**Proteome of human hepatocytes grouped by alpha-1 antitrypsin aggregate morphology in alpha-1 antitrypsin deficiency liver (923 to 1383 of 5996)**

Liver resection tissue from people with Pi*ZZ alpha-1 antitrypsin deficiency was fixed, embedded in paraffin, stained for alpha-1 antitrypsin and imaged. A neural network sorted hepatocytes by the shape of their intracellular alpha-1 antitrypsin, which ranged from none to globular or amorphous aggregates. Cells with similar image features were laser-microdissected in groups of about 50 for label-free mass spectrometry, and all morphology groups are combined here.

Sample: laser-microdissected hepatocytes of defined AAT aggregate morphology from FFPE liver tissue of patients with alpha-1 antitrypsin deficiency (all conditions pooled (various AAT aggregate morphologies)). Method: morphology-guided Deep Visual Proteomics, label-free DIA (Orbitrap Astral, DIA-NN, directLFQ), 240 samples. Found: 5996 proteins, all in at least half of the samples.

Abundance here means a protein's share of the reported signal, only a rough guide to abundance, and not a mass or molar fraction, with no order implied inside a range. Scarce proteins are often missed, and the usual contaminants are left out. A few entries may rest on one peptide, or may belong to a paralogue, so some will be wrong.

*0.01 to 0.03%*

| gene | protein |
| --- | --- |
| A1BG | Alpha-1B-glycoprotein |
| AADAT | Kynurenine/alpha-aminoadipate aminotransferase, mitochondrial |
| ABCA6 | ATP-binding cassette sub-family A member 6 |
| ABCF1 | ATP-binding cassette sub-family F member 1 |
| ABHD10 | Palmitoyl-protein thioesterase ABHD10, mitochondrial |
| ACBD5 | Acyl-CoA-binding domain-containing protein 5 |
| ACOT9 | Acyl-coenzyme A thioesterase 9, mitochondrial |
| ACSL5 | Long-chain-fatty-acid--CoA ligase 5 |
| ACSM2A | Acyl-coenzyme A synthetase ACSM2A, mitochondrial |
| ACTG2 | Actin, gamma-enteric smooth muscle |
| ADK | Adenosine kinase |
| AFDN | Afadin |
| AGAP3 | Arf-GAP with GTPase, ANK repeat and PH domain-containing protein 3 |
| AGPS | Alkyldihydroxyacetonephosphate synthase, peroxisomal |
| AGT | Angiotensinogen |
| AHSA1 | Activator of 90 kDa heat shock protein ATPase homolog 1 |
| ALDH18A1 | Delta-1-pyrroline-5-carboxylate synthase |
| ANP32A | Acidic leucine-rich nuclear phosphoprotein 32 family member A |
| ANXA1 | Annexin A1 |
| ANXA7 | Annexin A7 |
| AP2S1 | AP-2 complex subunit sigma |
| ARL6IP5 | PRA1 family protein 3 |
| ARPC3 | Actin-related protein 2/3 complex subunit 3 |
| ATP5F1D | ATP synthase F(1) complex subunit delta, mitochondrial |
| AZGP1 | Zinc-alpha-2-glycoprotein |
| BLMH | Bleomycin hydrolase |
| C4BPA | C4b-binding protein alpha chain |
| C5 | Complement C5 |
| C8orf82 | UPF0598 protein C8orf82 |
| CARS1 | Cysteine--tRNA ligase, cytoplasmic |
| CBS | Cystathionine beta-synthase |
| CDH1 | Cadherin-1 |
| CDK5RAP3 | CDK5 regulatory subunit-associated protein 3 |
| CFB | Complement factor B |
| CLIC1 | Chloride intracellular channel protein 1 |
| CLUH | Clustered mitochondria protein homolog |
| CMAS | N-acylneuraminate cytidylyltransferase |
| CNP | 2',3'-cyclic-nucleotide 3'-phosphodiesterase |
| COPE | Coatomer subunit epsilon |
| COQ9 | Ubiquinone biosynthesis protein COQ9, mitochondrial |
| CPNE3 | Copine-3 |
| CRP | C-reactive protein |
| CTTN | Src substrate cortactin |
| CUTA | Protein CutA |
| CYB5R1 | NADH-cytochrome b5 reductase 1 |
| CYFIP1 | Cytoplasmic FMR1-interacting protein 1 |
| CYP3A7 | Cytochrome P450 3A7 |
| CYP4F3 | Cytochrome P450 4F3 |
| DCTN1 | Dynactin subunit 1 |
| DDX27 | Probable ATP-dependent RNA helicase DDX27 |
| DHCR7 | 7-dehydrocholesterol reductase |
| DHX15 | ATP-dependent RNA helicase DHX15 |
| DNAJA3 | DnaJ homolog subfamily A member 3, mitochondrial |
| DNPEP | Aspartyl aminopeptidase |
| DPP9 | Dipeptidyl peptidase 9 |
| DPYD | Dihydropyrimidine dehydrogenase [NADP(+)] |
| DYSF | Dysferlin |
| EARS2 | Nondiscriminating glutamyl-tRNA synthetase EARS2, mitochondrial |
| EBP | 3-beta-hydroxysteroid-Delta(8),Delta(7)-isomerase |
| ECPAS | Proteasome adapter and scaffold protein ECM29 |
| EIF3D | Eukaryotic translation initiation factor 3 subunit D |
| EIF3E | Eukaryotic translation initiation factor 3 subunit E |
| EIF3F | Eukaryotic translation initiation factor 3 subunit F |
| EIF4H | Eukaryotic translation initiation factor 4H |
| EIF5A | Eukaryotic translation initiation factor 5A-1 |
| ELAVL1 | ELAV-like protein 1 |
| EPS8L2 | Epidermal growth factor receptor kinase substrate 8-like protein 2 |
| ETF1 | Eukaryotic peptide chain release factor subunit 1 |
| FARP1 | FERM, ARHGEF and pleckstrin domain-containing protein 1 |
| FBL | rRNA 2'-O-methyltransferase fibrillarin |
| FBP2 | Fructose-1,6-bisphosphatase isozyme 2 |
| FDPS | Farnesyl pyrophosphate synthase |
| FKBP11 | Peptidyl-prolyl cis-trans isomerase FKBP11 |
| FLII | Protein flightless-1 homolog |
| FLOT1 | Flotillin-1 |
| FN3K | Fructosamine-3-kinase |
| FUBP1 | Far upstream element-binding protein 1 |
| GALM | Galactose mutarotase |
| GALT | Galactose-1-phosphate uridylyltransferase |
| GGH | Gamma-glutamyl hydrolase |
| GGT5 | Glutathione hydrolase 5 proenzyme |
| GHITM | Growth hormone-inducible transmembrane protein |
| GLB1 | Beta-galactosidase |
| GLRX | Glutaredoxin-1 |
| GNE | Bifunctional UDP-N-acetylglucosamine 2-epimerase/N-acetylmannosamine kinase |
| GOLGB1 | Golgin subfamily B member 1 |
| GPHN | Gephyrin |
| GSN | Gelsolin |
| GUSB | Beta-glucuronidase |
| H1-0 | Histone H1.0 |
| H1-5 | Histone H1.5 |
| HACD3 | Very-long-chain (3R)-3-hydroxyacyl-CoA dehydratase 3 |
| HACL1 | 2-hydroxyacyl-CoA lyase 1 |
| HARS1 | Histidine--tRNA ligase, cytoplasmic |
| HDGF | Hepatoma-derived growth factor |
| HDHD3 | Haloacid dehalogenase-like hydrolase domain-containing protein 3 |
| HDHD5 | Haloacid dehalogenase-like hydrolase domain-containing 5 |
| HM13 | Signal peptide peptidase |
| HMOX1 | Heme oxygenase 1 |
| HNRNPR | Heterogeneous nuclear ribonucleoprotein R |
| HNRNPUL2 | Heterogeneous nuclear ribonucleoprotein U-like protein 2 |
| IDH3B | Isocitrate dehydrogenase [NAD] subunit beta, mitochondrial |
| IGKV3-7/IGKV3D-7/IGKV3-15 | Probable non-functional immunoglobulin kappa variable 3-7 |
| ILK | Scaffold protein ILK |
| INF2 | Inverted formin-2 |
| IPO5 | Importin-5 |
| ITGB1 | Integrin beta-1 |
| ITIH2 | Inter-alpha-trypsin inhibitor heavy chain H2 |
| ITIH4 | Inter-alpha-trypsin inhibitor heavy chain H4 |
| KARS1 | Lysine--tRNA ligase |
| KHSRP | Far upstream element-binding protein 2 |
| KIF13B | Kinesin-like protein KIF13B |
| KIF5B | Kinesin-1 heavy chain |
| L2HGDH | L-2-hydroxyglutarate dehydrogenase, mitochondrial |
| LAMP1 | Lysosome-associated membrane glycoprotein 1 |
| LANCL1 | Glutathione S-transferase LANCL1 |
| LETM1 | Mitochondrial proton/calcium exchanger protein |
| LHPP | Phospholysine phosphohistidine inorganic pyrophosphate phosphatase |
| LMNB2 | Lamin-B2 |
| LMO7 | LIM domain only protein 7 |
| LPP | Lipoma-preferred partner |
| LRBA | Lipopolysaccharide-responsive and beige-like anchor protein |
| LRRC59 | Leucine-rich repeat-containing protein 59 |
| LYPLAL1 | Lysophospholipase-like protein 1 |
| MAGT1 | Dolichyl-diphosphooligosaccharide--protein glycosyltransferase subunit MAGT1 |
| MATR3 | Matrin-3 |
| MMAA | Methylmalonic aciduria type A protein, mitochondrial |
| MMAB | Corrinoid adenosyltransferase MMAB |
| MOV10 | Helicase MOV-10 |
| MPO | Myeloperoxidase |
| MYLK | Myosin light chain kinase, smooth muscle |
| NACA | Nascent polypeptide-associated complex subunit alpha, muscle-specific form |
| NAGK | N-acetyl-D-glucosamine kinase |
| NAGS | N-acetylglutamate synthase, mitochondrial |
| NAXE | NAD(P)H-hydrate epimerase |
| NDUFA10 | NADH dehydrogenase [ubiquinone] 1 alpha subcomplex subunit 10, mitochondrial |
| NDUFB10 | NADH dehydrogenase [ubiquinone] 1 beta subcomplex subunit 10 |
| NDUFS7 | NADH dehydrogenase [ubiquinone] iron-sulfur protein 7, mitochondrial |
| NIT1 | Deaminated glutathione amidase |
| NOMO1 | BOS complex subunit NOMO1 |
| NOP56 | Nucleolar protein 56 |
| NUDT5 | ADP-sugar pyrophosphatase |
| OCIAD1 | OCIA domain-containing protein 1 |
| OPA1 | Dynamin-like GTPase OPA1, mitochondrial |
| PABPC4 | Polyadenylate-binding protein 4 |
| PALM3 | Paralemmin-3 |
| PARP1 | Poly [ADP-ribose] polymerase 1 |
| PCBP2 | Poly(rC)-binding protein 2 |
| PCMT1 | Protein-L-isoaspartate(D-aspartate) O-methyltransferase |
| PDIA5 | Protein disulfide-isomerase A5 |
| PDXK | Pyridoxal kinase |
| PDZD8 | PDZ domain-containing protein 8 |
| PGM2 | Phosphopentomutase |
| PGM3 | Phosphoacetylglucosamine mutase |
| PMPCA | Mitochondrial-processing peptidase subunit alpha |
| PMPCB | Mitochondrial-processing peptidase subunit beta |
| PNPLA6 | Patatin-like phospholipase domain-containing protein 6 |
| PNPT1 | Polyribonucleotide nucleotidyltransferase 1, mitochondrial |
| PON2 | Serum paraoxonase/arylesterase 2 |
| PON3 | Serum paraoxonase/lactonase 3 |
| PPP1R7 | Protein phosphatase 1 regulatory subunit 7 |
| PPP2CB/PPP2CA | Serine/threonine-protein phosphatase 2A catalytic subunit beta isoform |
| PREP | Prolyl endopeptidase |
| PRKAR1A | cAMP-dependent protein kinase type I-alpha regulatory subunit |
| PRKAR2A | cAMP-dependent protein kinase type II-alpha regulatory subunit |
| PRXL2A | Peroxiredoxin-like 2A |
| PSMA6 | Proteasome subunit alpha type-6 |
| PSMB4 | Proteasome subunit beta type-4 |
| PSMB5 | Proteasome subunit beta type-5 |
| PSMD5 | 26S proteasome non-ATPase regulatory subunit 5 |
| PSMD7 | 26S proteasome non-ATPase regulatory subunit 7 |
| PSMD8 | 26S proteasome non-ATPase regulatory subunit 8 |
| PTGES3 | Prostaglandin E synthase 3 |
| QPRT | Nicotinate-nucleotide pyrophosphorylase [carboxylating] |
| RAB18 | Ras-related protein Rab-18 |
| RAB1A | Ras-related protein Rab-1A |
| RBM14 | RNA-binding protein 14 |
| RDH11 | Retinol dehydrogenase 11 |
| RPL10 | Large ribosomal subunit protein uL16 |
| RPL11 | Large ribosomal subunit protein uL5 |
| RPL21 | Large ribosomal subunit protein eL21 |
| RPL24 | Large ribosomal subunit protein eL24 |
| RPL35 | Large ribosomal subunit protein uL29 |
| RPL5 | Large ribosomal subunit protein uL18 |
| RPL9 | Large ribosomal subunit protein uL6 |
| RPS17 | Small ribosomal subunit protein eS17 |
| RPS23 | Small ribosomal subunit protein uS12 |
| RUVBL1 | RuvB-like 1 |
| RUVBL2 | RuvB-like 2 |
| S100A9 | Protein S100-A9 |
| SACM1L | Phosphatidylinositol-3-phosphatase SAC1 |
| SAMHD1 | Deoxynucleoside triphosphate triphosphohydrolase SAMHD1 |
| SAMM50 | Sorting and assembly machinery component 50 homolog |
| SCFD1 | Sec1 family domain-containing protein 1 |
| SCLY | Selenocysteine lyase |
| SCRIB | Protein scribble homolog |
| SDS | L-serine dehydratase/L-threonine deaminase |
| SEC16A | Protein transport protein Sec16A |
| SEC23IP | SEC23-interacting protein |
| SEC24A | Protein transport protein Sec24A |
| SEC24D | Protein transport protein Sec24D |
| SEC61A1 | Protein transport protein Sec61 subunit alpha isoform 1 |
| SEPTIN2 | Septin-2 |
| SEPTIN9 | Septin-9 |
| SERPINB9 | Serpin B9 |
| SLC25A15 | Mitochondrial ornithine transporter 1 |
| SLIRP | SRA stem-loop-interacting RNA-binding protein, mitochondrial |
| SNRPD2 | Small nuclear ribonucleoprotein Sm D2 |
| SNRPD3 | Small nuclear ribonucleoprotein Sm D3 |
| SNTB1 | Beta-1-syntrophin |
| SNX2 | Sorting nexin-2 |
| SORBS1 | Sorbin and SH3 domain-containing protein 1 |
| SRSF1 | Serine/arginine-rich splicing factor 1 |
| SRSF3 | Serine/arginine-rich splicing factor 3 |
| SSB | Lupus La protein |
| STAT3 | Signal transducer and activator of transcription 3 |
| STT3B | Dolichyl-diphosphooligosaccharide--protein glycosyltransferase subunit STT3B |
| SUOX | Sulfite oxidase, mitochondrial |
| TAT | Tyrosine aminotransferase |
| TBCA | Tubulin-specific chaperone A |
| TECR | Very-long-chain enoyl-CoA reductase |
| TFAM | Transcription factor A, mitochondrial |
| TFB2M | Dimethyladenosine transferase 2, mitochondrial |
| TFR2 | Transferrin receptor protein 2 |
| THNSL1 | Threonine synthase-like 1 |
| TIMM44 | Mitochondrial import inner membrane translocase subunit TIM44 |
| TJP1 | Tight junction protein 1 |
| TMED5 | Transmembrane emp24 domain-containing protein 5 |
| TMX1 | Thioredoxin-related transmembrane protein 1 |
| TNS1 | Tensin-1 |
| TPM1 | Tropomyosin alpha-1 chain |
| TRIM25 | E3 ubiquitin/ISG15 ligase TRIM25 |
| TRIM28 | Transcription intermediary factor 1-beta |
| TRMT10C | tRNA methyltransferase 10 homolog C |
| TXNL1 | Thioredoxin-like protein 1 |
| TXNRD2 | Thioredoxin reductase 2, mitochondrial |
| UGT1A3 | UDP-glucuronosyltransferase 1A3 |
| UQCRQ | Cytochrome b-c1 complex subunit 8 |
| USP24 | Ubiquitin carboxyl-terminal hydrolase 24 |
| UTRN | Utrophin |
| VDAC3 | Non-selective voltage-gated ion channel VDAC3 |
| VPS26A | Vacuolar protein sorting-associated protein 26A |
| XPO1 | Exportin-1 |
| YWHAH | 14-3-3 protein eta |

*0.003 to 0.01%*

| gene | protein name |
| --- | --- |
| AARS2 | Alanine--tRNA ligase, mitochondrial |
| ABCB7 | Iron-sulfur clusters transporter ABCB7, mitochondrial |
| ABCC2 | ATP-binding cassette sub-family C member 2 |
| ABCC3 | ATP-binding cassette sub-family C member 3 |
| ABCC6 | ATP-binding cassette sub-family C member 6 |
| ACAD8 | Isobutyryl-CoA dehydrogenase, mitochondrial |
| ACADL | Long-chain specific acyl-CoA dehydrogenase, mitochondrial |
| ACOT8 | Acyl-coenzyme A thioesterase 8 |
| ACSF2 | Medium-chain acyl-CoA ligase ACSF2, mitochondrial |
| ACSF3 | Malonate--CoA ligase ACSF3, mitochondrial |
| ACTBL2 | Beta-actin-like protein 2 |
| ACTR1A | Alpha-centractin |
| ADHFE1 | Hydroxyacid-oxoacid transhydrogenase, mitochondrial |
| AIMP2 | Aminoacyl tRNA synthase complex-interacting multifunctional protein 2 |
| ALDH16A1 | Aldehyde dehydrogenase family 16 member A1 |
| ALDOC | Fructose-bisphosphate aldolase C |
| ANXA11 | Annexin A11 |
| AP1G1 | AP-1 complex subunit gamma-1 |
| AP2M1 | AP-2 complex subunit mu |
| APEX1 | DNA repair nuclease/redox regulator APEX1 |
| ARL1 | ADP-ribosylation factor-like protein 1 |
| ARL8A | ADP-ribosylation factor-like protein 8A |
| ARSA | Arylsulfatase A |
| ARSL | Arylsulfatase L |
| ASPH | Aspartyl/asparaginyl beta-hydroxylase |
| ATP13A1 | Endoplasmic reticulum transmembrane helix translocase |
| ATP6V1B2 | V-type proton ATPase subunit B, brain isoform |
| ATP6V1E1 | V-type proton ATPase subunit E 1 |
| BDH2 | Dehydrogenase/reductase SDR family member 6 |
| BRD10 | Uncharacterized bromodomain-containing protein 10 |
| BSG | Basigin |
| C11orf54 | Ester hydrolase C11orf54 |
| C2orf72 | Uncharacterized protein C2orf72 |
| CAPN2 | Calpain-2 catalytic subunit |
| CAST | Calpastatin |
| CCAR2 | Cell cycle and apoptosis regulator protein 2 |
| CCDC22 | Coiled-coil domain-containing protein 22 |
| CDC42 | Cell division control protein 42 homolog |
| CIAO2A | Cytosolic iron-sulfur assembly component 2A |
| CISD2 | CDGSH iron-sulfur domain-containing protein 2 |
| CLMN | Calmin |
| CLPP | ATP-dependent Clp protease proteolytic subunit, mitochondrial |
| CLU | Clusterin |
| COL3A1 | Collagen alpha-1(III) chain |
| COQ8A | Atypical kinase COQ8A, mitochondrial |
| COX6B1 | Cytochrome c oxidase subunit 6B1 |
| CPNE1 | Copine-1 |
| CRKL | Crk-like protein |
| CSDE1 | Cold shock domain-containing protein E1 |
| D2HGDH | D-2-hydroxyglutarate dehydrogenase, mitochondrial |
| DDX5 | Probable ATP-dependent RNA helicase DDX5 |
| DEK | Protein DEK |
| DERL1 | Derlin-1 |
| DHODH | Dihydroorotate dehydrogenase (quinone), mitochondrial |
| DHTKD1 | 2-oxoadipate dehydrogenase complex component E1 |
| DNAJC11 | DnaJ homolog subfamily C member 11 |
| DNAJC3 | DnaJ homolog subfamily C member 3 |
| DPM1 | Dolichol-phosphate mannosyltransferase subunit 1 |
| DTYMK | Thymidylate kinase |
| DUSP3 | Dual specificity protein phosphatase 3 |
| EEA1 | Early endosome antigen 1 |
| EFTUD2 | 116 kDa U5 small nuclear ribonucleoprotein component |
| EIF2S2 | Eukaryotic translation initiation factor 2 subunit 2 |
| EIF2S3 | Eukaryotic translation initiation factor 2 subunit 3 |
| EIF4A3 | Eukaryotic initiation factor 4A-III |
| EIF4G2 | Eukaryotic translation initiation factor 4 gamma 2 |
| EIF5 | Eukaryotic translation initiation factor 5 |
| EMC1 | ER membrane protein complex subunit 1 |
| EML2 | Echinoderm microtubule-associated protein-like 2 |
| ERMP1 | Endoplasmic reticulum metallopeptidase 1 |
| FAM162A | Protein FAM162A |
| FARSA | Phenylalanine--tRNA ligase alpha subunit |
| FARSB | Phenylalanine--tRNA ligase beta subunit |
| FGGY | FGGY carbohydrate kinase domain-containing protein |
| FKBP1A | Peptidyl-prolyl cis-trans isomerase FKBP1A |
| FKBP4 | Peptidyl-prolyl cis-trans isomerase FKBP4 |
| FKBP5 | Peptidyl-prolyl cis-trans isomerase FKBP5 |
| FSCN1 | Fascin |
| FUCA1 | Tissue alpha-L-fucosidase |
| FXYD1 | Phospholemman |
| G3BP1 | Ras GTPase-activating protein-binding protein 1 |
| GDI1 | Rab GDP dissociation inhibitor alpha |
| GET3 | ATPase GET3 |
| GLRX3 | Glutaredoxin-3 |
| GLYCTK | Glycerate kinase |
| GMPPB | Mannose-1-phosphate guanylyltransferase catalytic subunit beta |
| GNAS | Guanine nucleotide-binding protein G(s) subunit alpha isoforms short |
| GSPT1 | Eukaryotic peptide chain release factor GTP-binding subunit ERF3A |
| GSTP1 | Glutathione S-transferase P |
| H3-7 | Histone H3-7 |
| HDAC6 | Protein deacetylase HDAC6 |
| HEBP2 | Heme-binding protein 2 |
| HINT1 | Adenosine 5'-monophosphoramidase HINT1 |
| HMOX2 | Heme oxygenase 2 |
| HPGD | 15-hydroxyprostaglandin dehydrogenase [NAD(+)] |
| HPX | Hemopexin |
| HSD17B11 | Estradiol 17-beta-dehydrogenase 11 |
| HSP90AB2P | Putative heat shock protein HSP 90-beta 2 |
| HUWE1 | E3 ubiquitin-protein ligase HUWE1 |
| IGHG2 | Immunoglobulin heavy constant gamma 2 |
| ILF2 | Interleukin enhancer-binding factor 2 |
| ILVBL | 2-hydroxyacyl-CoA lyase 2 |
| LPCAT3 | Lysophospholipid acyltransferase 5 |
| LTF | Lactotransferrin |
| LYPLA1 | Acyl-protein thioesterase 1 |
| LYZ | Lysozyme C |
| MAN2C1 | Alpha-mannosidase 2C1 |
| MANF | Mesencephalic astrocyte-derived neurotrophic factor |
| MARS1 | Methionine--tRNA ligase, cytoplasmic |
| MCEE | Methylmalonyl-CoA epimerase, mitochondrial |
| ME1 | NADP-dependent malic enzyme |
| ME2 | NAD-dependent malic enzyme, mitochondrial |
| MESD | LRP chaperone MESD |
| MGAT1 | Alpha-1,3-mannosyl-glycoprotein 2-beta-N-acetylglucosaminyltransferase |
| MPC2 | Mitochondrial pyruvate carrier 2 |
| MPI | Mannose-6-phosphate isomerase |
| MT-CYB | Cytochrome b |
| MTCH1 | Mitochondrial carrier homolog 1 |
| MYO6 | Unconventional myosin-VI |
| NAXD | ATP-dependent (S)-NAD(P)H-hydrate dehydratase |
| NCKAP1 | Nck-associated protein 1 |
| NDUFB4 | NADH dehydrogenase [ubiquinone] 1 beta subcomplex subunit 4 |
| NME2 | Nucleoside diphosphate kinase B |
| NOP58 | Nucleolar protein 58 |
| NQO2 | Ribosyldihydronicotinamide dehydrogenase [quinone] |
| NSDHL | Sterol-4-alpha-carboxylate 3-dehydrogenase, decarboxylating |
| NSUN2 | RNA cytosine C(5)-methyltransferase NSUN2 |
| NUDT16 | U8 snoRNA-decapping enzyme |
| NUMA1 | Nuclear mitotic apparatus protein 1 |
| OSBP | Oxysterol-binding protein 1 |
| OXSM | 3-oxoacyl-[acyl-carrier-protein] synthase, mitochondrial |
| PAFAH1B2 | Platelet-activating factor acetylhydrolase IB subunit alpha2 |
| PDLIM2 | PDZ and LIM domain protein 2 |
| PDXDC1 | Pyridoxal-dependent decarboxylase domain-containing protein 1 |
| PDXP | Chronophin |
| PDZK1 | Na(+)/H(+) exchange regulatory cofactor NHE-RF3 |
| PFAS | Phosphoribosylformylglycinamidine synthase |
| PFKFB1 | 6-phosphofructo-2-kinase/fructose-2,6-bisphosphatase 1 |
| PGAM5 | Serine/threonine-protein phosphatase PGAM5, mitochondrial |
| PHYKPL | 5-phosphohydroxy-L-lysine phospho-lyase |
| PIK3AP1 | Phosphoinositide 3-kinase adapter protein 1 |
| PITPNB | Phosphatidylinositol transfer protein beta isoform |
| PKP2 | Plakophilin-2 |
| PLAA | Phospholipase A-2-activating protein |
| PLG | Plasminogen |
| PLIN2 | Perilipin-2 |
| PLPBP | Pyridoxal phosphate homeostasis protein |
| POFUT1 | GDP-fucose protein O-fucosyltransferase 1 |
| PPCS | Phosphopantothenate--cysteine ligase |
| PPP1CA | Serine/threonine-protein phosphatase PP1-alpha catalytic subunit |
| PRKACA | cAMP-dependent protein kinase catalytic subunit alpha |
| PSAP | Prosaposin |
| PSMA4 | Proteasome subunit alpha type-4 |
| PSMB7 | Proteasome subunit beta type-7 |
| PSMB9 | Proteasome subunit beta type-9 |
| PSMD14 | 26S proteasome non-ATPase regulatory subunit 14 |
| PTMS | Parathymosin |
| RPL18A | Large ribosomal subunit protein eL20 |
| RPL23 | Large ribosomal subunit protein uL14 |
| RPL26 | Large ribosomal subunit protein uL24 |
| RPL27 | Large ribosomal subunit protein eL27 |
| RPL28 | Large ribosomal subunit protein eL28 |
| RPL31 | Large ribosomal subunit protein eL31 |
| RPL32 | Large ribosomal subunit protein eL32 |
| RPL35A | Large ribosomal subunit protein eL33 |
| RPS12 | Small ribosomal subunit protein eS12 |
| RPS15 | Small ribosomal subunit protein uS19 |
| RPS24 | Small ribosomal subunit protein eS24 |
| RTRAF | RNA transcription, translation and transport factor protein |
| S100A10 | Protein S100-A10 |
| SARS2 | Serine--tRNA ligase, mitochondrial |
| SBDS | Ribosome maturation protein SBDS |
| SCRN2 | Secernin-2 |
| SEPHS2 | Selenide, water dikinase 2 |
| SEPSECS | O-phosphoseryl-tRNA(Sec) selenium transferase |
| SEPTIN11 | Septin-11 |
| SEPTIN7 | Septin-7 |
| SERBP1 | SERPINE1 mRNA-binding protein 1 |
| SET | Protein SET |
| SF3B1 | Splicing factor 3B subunit 1 |
| SF3B2 | Splicing factor 3B subunit 2 |
| SHTN1 | Shootin-1 |
| SLC37A4 | Glucose-6-phosphate exchanger SLC37A4 |
| SLC4A1 | Band 3 anion transport protein |
| SLCO1B1 | Solute carrier organic anion transporter family member 1B1 |
| SLK | STE20-like serine/threonine-protein kinase |
| SNX1 | Sorting nexin-1 |
| SPAG9 | C-Jun-amino-terminal kinase-interacting protein 4 |
| SRI | Sorcin |
| SRP14 | Signal recognition particle 14 kDa protein |
| SRP54 | Signal recognition particle subunit SRP54 |
| SRP68 | Signal recognition particle subunit SRP68 |
| SRP9 | Signal recognition particle 9 kDa protein |
| SRSF7 | Serine/arginine-rich splicing factor 7 |
| SUPV3L1 | ATP-dependent RNA helicase SUPV3L1, mitochondrial |
| TAF15 | TATA-binding protein-associated factor 2N |
| THEM6 | Protein THEM6 |
| THRAP3 | Thyroid hormone receptor-associated protein 3 |
| TIMM8A | Mitochondrial import inner membrane translocase subunit Tim8 A |
| TJP2 | Tight junction protein 2 |
| TMEM109 | Voltage-gated monoatomic cation channel TMEM109 |
| TMEM205 | Transmembrane protein 205 |
| TMPO | Lamina-associated polypeptide 2, isoforms beta/gamma |
| TNPO1 | Transportin-1 |
| TOM1 | Target of Myb1 membrane trafficking protein |
| TPR | Nucleoprotein TPR |
| TTC36 | Tetratricopeptide repeat protein 36 |
| TTLL12 | Tubulin--tyrosine ligase-like protein 12 |
| TXNRD1 | Thioredoxin reductase 1, cytoplasmic |
| UBA6 | Ubiquitin-like modifier-activating enzyme 6 |
| UBE2N | Ubiquitin-conjugating enzyme E2 N |
| UMPS | Uridine 5'-monophosphate synthase |
| USP7 | Ubiquitin carboxyl-terminal hydrolase 7 |
| VPS29 | Vacuolar protein sorting-associated protein 29 |
| VWF | von Willebrand factor |
| ZC3HAV1 | Zinc finger CCCH-type antiviral protein 1 |
| ZNF324B | Zinc finger protein 324B |